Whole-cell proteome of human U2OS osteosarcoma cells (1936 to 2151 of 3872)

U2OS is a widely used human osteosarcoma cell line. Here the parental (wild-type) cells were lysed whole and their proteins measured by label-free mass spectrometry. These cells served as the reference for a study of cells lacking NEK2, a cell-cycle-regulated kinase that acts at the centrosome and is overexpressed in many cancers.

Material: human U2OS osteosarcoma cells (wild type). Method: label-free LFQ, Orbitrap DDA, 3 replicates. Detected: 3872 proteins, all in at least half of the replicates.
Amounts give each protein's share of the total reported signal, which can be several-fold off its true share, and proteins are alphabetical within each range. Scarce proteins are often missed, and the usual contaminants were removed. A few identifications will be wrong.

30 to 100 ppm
ABHD10 (Palmitoyl-protein thioesterase ABHD10, mitochondrial); ACBD3 (Golgi resident protein GCP60); ADD3 (Gamma-adducin); AHNAK2 (Protein AHNAK2); AP1B1 (AP-1 complex subunit beta-1); AP3M1 (AP-3 complex subunit mu-1); APOL2 (Apolipoprotein L2); ARAF (Serine/threonine-protein kinase A-Raf); ARFGAP1 (ADP-ribosylation factor GTPase-activating protein 1); ARIH2 (E3 ubiquitin-protein ligase ARIH2); ARPC1A (Actin-related protein 2/3 complex subunit 1A); ASPH (Aspartyl/asparaginyl beta-hydroxylase); ASS1 (Argininosuccinate synthase); ATP5MK (ATP synthase F(0) complex subunit k, mitochondrial); ATP6AP1 (V-type proton ATPase subunit S1).
ATP6V1C1 (V-type proton ATPase subunit C 1); ATXN10 (Ataxin-10); BAIAP2 (BAR/IMD domain-containing adapter protein 2); BAX (Apoptosis regulator BAX); BAZ1A (Bromodomain adjacent to zinc finger domain protein 1A); BCAS2 (Pre-mRNA-splicing factor SPF27); BRD4 (Bromodomain-containing protein 4); BUB1B (Mitotic checkpoint serine/threonine-protein kinase BUB1 beta); BYSL (Bystin); CA2 (Carbonic anhydrase 2); CAB39 (Calcium-binding protein 39); CCDC124 (Coiled-coil domain-containing protein 124); CD2BP2 (CD2 antigen cytoplasmic tail-binding protein 2); CHMP1A (Charged multivesicular body protein 1a); CHTOP (Chromatin target of PRMT1 protein).
CLPX (ATP-dependent clpX-like chaperone, mitochondrial); COMMD9 (COMM domain-containing protein 9); COPS8 (COP9 signalosome complex subunit 8); CREB1 (Cyclic AMP-responsive element-binding protein 1); CRKL (Crk-like protein); CRYZL1 (Quinone oxidoreductase-like protein 1); CSNK2B (Casein kinase II subunit beta); CSRP2 (Cysteine and glycine-rich protein 2); CTBP1 (C-terminal-binding protein 1); CWC15 (Spliceosome-associated protein CWC15 homolog); DCAF13 (DDB1- and CUL4-associated factor 13); DCPS (m7GpppX diphosphatase); DCTN4 (Dynactin subunit 4); DDX20 (Probable ATP-dependent RNA helicase DDX20); DDX56 (Probable ATP-dependent RNA helicase DDX56).
DIMT1 (Dimethyladenosine transferase); DIS3 (Exosome complex exonuclease RRP44); DNAH9 (Dynein axonemal heavy chain 9); DNAJA3 (DnaJ homolog subfamily A member 3, mitochondrial); DNAJC2 (DnaJ homolog subfamily C member 2); DNAJC3 (DnaJ homolog subfamily C member 3); DOCK7 (Dedicator of cytokinesis protein 7); DPM1 (Dolichol-phosphate mannosyltransferase subunit 1); DRG2 (Developmentally-regulated GTP-binding protein 2); EEA1 (Early endosome antigen 1); EHD1 (EH domain-containing protein 1); ELP3 (Elongator complex protein 3); ENAH (Protein enabled homolog); EPHB2 (Ephrin type-B receptor 2); ERLIN1 (Erlin-1).
EXOSC3 (Exosome complex component RRP40); EXOSC4 (Exosome complex component RRP41); FAM114A1 (Protein NOXP20); FAM136A (Protein FAM136A); FANCD2 (Fanconi anemia group D2 protein); FAR1 (Fatty acyl-CoA reductase 1); FHL2 (Four and a half LIM domains protein 2); FKBP8 (Peptidyl-prolyl cis-trans isomerase FKBP8); FTO (Alpha-ketoglutarate-dependent dioxygenase FTO); GGA1 (ADP-ribosylation factor-binding protein GGA1); GIPC1 (PDZ domain-containing protein GIPC1); GLRX (Glutaredoxin-1); GNL3 (Guanine nucleotide-binding protein-like 3); GON7 (EKC/KEOPS complex subunit GON7); GPAA1 (GPI-anchor transamidase component GPAA1).
GPHN (Gephyrin); GSN (Gelsolin); GSTK1 (Glutathione S-transferase kappa 1); GSTZ1 (Maleylacetoacetate isomerase); GTPBP4 (GTP-binding protein 4); HIBCH (3-hydroxyisobutyryl-CoA hydrolase, mitochondrial); HMGB3 (High mobility group protein B3); HOOK3 (Protein Hook homolog 3); HYPK (Huntingtin-interacting protein K); IFIT5 (Interferon-induced protein with tetratricopeptide repeats 5); IGF2R (Cation-independent mannose-6-phosphate receptor); ILVBL (2-hydroxyacyl-CoA lyase 2); ITGA5 (Integrin alpha-5); JAGN1 (Protein jagunal homolog 1); JUP (Junction plakoglobin).
KDELR2/KDELR1 (ER lumen protein-retaining receptor 2); KDM1A (Lysine-specific histone demethylase 1A); KIF2A (Kinesin-like protein KIF2A); KIFBP (KIF-binding protein); KLC2 (Kinesin light chain 2); L2HGDH (L-2-hydroxyglutarate dehydrogenase, mitochondrial); LACTB2 (Endoribonuclease LACTB2); LMAN2L (VIP36-like protein); LPCAT1 (Lysophosphatidylcholine acyltransferase 1); LRRFIP1 (Leucine-rich repeat flightless-interacting protein 1); LSM6 (U6 snRNA-associated Sm-like protein LSm6); MACF1 (Microtubule-actin cross-linking factor 1, isoforms 1/2/3/4/5); MAK16 (Protein MAK16 homolog); MAPK14 (Mitogen-activated protein kinase 14); MBNL1 (Muscleblind-like protein 1).
MCRIP1 (Mapk-regulated corepressor-interacting protein 1); MEMO1 (Protein MEMO1); METTL3 (N(6)-adenosine-methyltransferase catalytic subunit METTL3); MFAP1 (Microfibrillar-associated protein 1); MIDEAS (Mitotic deacetylase-associated SANT domain protein); MOCS2 (Molybdopterin synthase catalytic subunit); MORF4L1 (Mortality factor 4-like protein 1); MPHOSPH10 (U3 small nucleolar ribonucleoprotein protein MPP10); MRC2 (C-type mannose receptor 2); MRPL13 (Large ribosomal subunit protein uL13m); MRPL16 (Large ribosomal subunit protein uL16m); MRPL17 (Large ribosomal subunit protein bL17m); MRPL2 (Large ribosomal subunit protein uL2m); MRPL24 (Large ribosomal subunit protein uL24m); MRPL27 (Large ribosomal subunit protein bL27m).
MRPL43 (Large ribosomal subunit protein mL43); MRPL45 (Large ribosomal subunit protein mL45); MRPS16 (Small ribosomal subunit protein bS16m); MRPS23 (Small ribosomal subunit protein mS23); MRPS34 (Small ribosomal subunit protein mS34); MRPS5 (Small ribosomal subunit protein uS5m); NCDN (Neurochondrin); NDUFA5 (NADH dehydrogenase [ubiquinone] 1 alpha subcomplex subunit 5); NELFCD (Negative elongation factor C/D); NFKB1 (Nuclear factor NF-kappa-B p105 subunit); NHERF1 (Na(+)/H(+) exchange regulatory cofactor NHE-RF1); NIFK (MKI67 FHA domain-interacting nucleolar phosphoprotein); NME3 (Nucleoside diphosphate kinase 3); NME7 (Nucleoside diphosphate kinase homolog 7); NMI (N-myc-interactor).
NOMO1/NOMO3 (BOS complex subunit NOMO1); NT5C2 (Cytosolic purine 5'-nucleotidase); NUP214 (Nuclear pore complex protein Nup214); OGFR (Opioid growth factor receptor); OXA1L (Mitochondrial inner membrane protein OXA1L); PAK1 (Serine/threonine-protein kinase PAK 1); PCBD1 (Pterin-4-alpha-carbinolamine dehydratase); PEX19 (Peroxisomal biogenesis factor 19); PFKFB2 (6-phosphofructo-2-kinase/fructose-2,6-bisphosphatase 2); PICALM (Phosphatidylinositol-binding clathrin assembly protein); PITHD1 (PITH domain-containing protein 1); PLCB3 (1-phosphatidylinositol 4,5-bisphosphate phosphodiesterase beta-3); PLS1 (Plastin-1); PNPO (Pyridoxine-5'-phosphate oxidase); POLD1 (DNA polymerase delta catalytic subunit).
POLD3 (DNA polymerase delta subunit 3); POLR1G (DNA-directed RNA polymerase I subunit RPA34); POLR2G (DNA-directed RNA polymerase II subunit RPB7); PPIE (Peptidyl-prolyl cis-trans isomerase E); PPM1A (Protein phosphatase 1A); PPP1R12A (Protein phosphatase 1 regulatory subunit 12A); PPP3R1 (Calcineurin subunit B type 1); PPP4R2 (Serine/threonine-protein phosphatase 4 regulatory subunit 2); PQBP1 (Polyglutamine-binding protein 1); PRKRA (Interferon-inducible double-stranded RNA-dependent protein kinase activator A); PRPF3 (U4/U6 small nuclear ribonucleoprotein Prp3); PRPF4 (U4/U6 small nuclear ribonucleoprotein Prp4); PRPSAP2 (Phosphoribosyl pyrophosphate synthase-associated protein 2); PTCD3 (Small ribosomal subunit protein mS39); PYM1 (Partner of Y14 and mago).
RAB21 (Ras-related protein Rab-21); RAB31 (Ras-related protein Rab-31); RAB32 (Ras-related protein Rab-32); RAD50 (DNA repair protein RAD50); RAP1A (Ras-related protein Rap-1A); RBM22 (Pre-mRNA-splicing factor RBM22); RHOG (Rho-related GTP-binding protein RhoG); RIC8A (Chaperone Ric-8A); RNF181 (E3 ubiquitin-protein ligase RNF181); ROCK1 (Rho-associated protein kinase 1); RPF2 (Ribosome production factor 2 homolog); RPUSD2 (Pseudouridylate synthase RPUSD2); RRS1 (Ribosome biogenesis regulatory protein homolog); SCCPDH (Saccharopine dehydrogenase-like oxidoreductase); SCFD1 (Sec1 family domain-containing protein 1).
SCRIB (Protein scribble homolog); SCRN1 (Secernin-1); SEC63 (Translocation protein SEC63 homolog); SEPHS1 (Selenide, water dikinase 1); SLC25A22 (Mitochondrial glutamate carrier 1); SLC25A24 (Mitochondrial adenyl nucleotide antiporter SLC25A24); SMG9 (Nonsense-mediated mRNA decay factor SMG9); SNX9 (Sorting nexin-9); SRC (Proto-oncogene tyrosine-protein kinase Src); TAPBP (Tapasin); TBCD (Tubulin-specific chaperone D); THOP1 (Thimet oligopeptidase); THUMPD3 (tRNA (guanine(6)-N(2))-methyltransferase THUMP3); TM9SF4 (Transmembrane 9 superfamily member 4); TMED1 (Transmembrane emp24 domain-containing protein 1).
TMED4 (Transmembrane emp24 domain-containing protein 4); TMEM165 (Putative divalent cation/proton antiporter TMEM165); TOE1 (Target of EGR1 protein 1); TOMM5 (Mitochondrial import receptor subunit TOM5 homolog); TP53RK (EKC/KEOPS complex subunit TP53RK); TPP2 (Tripeptidyl-peptidase 2); TRIP12 (E3 ubiquitin-protein ligase TRIP12); TTC1 (Tetratricopeptide repeat protein 1); TTC27 (Tetratricopeptide repeat protein 27); TUBGCP2 (Gamma-tubulin complex component 2); TXNDC9 (Thioredoxin domain-containing protein 9); UBE2R2 (Ubiquitin-conjugating enzyme E2 R2); UBE2V2 (Ubiquitin-conjugating enzyme E2 variant 2); USP15 (Ubiquitin carboxyl-terminal hydrolase 15); VASP (Vasodilator-stimulated phosphoprotein).
WDR36 (WD repeat-containing protein 36); WDR5 (WD repeat-containing protein 5); YES1 (Tyrosine-protein kinase Yes); ZC3H13 (Zinc finger CCCH domain-containing protein 13); ZNF326 (DBIRD complex subunit ZNF326); ZWINT (Outer kinetochore KNL1 complex subunit ZWINT).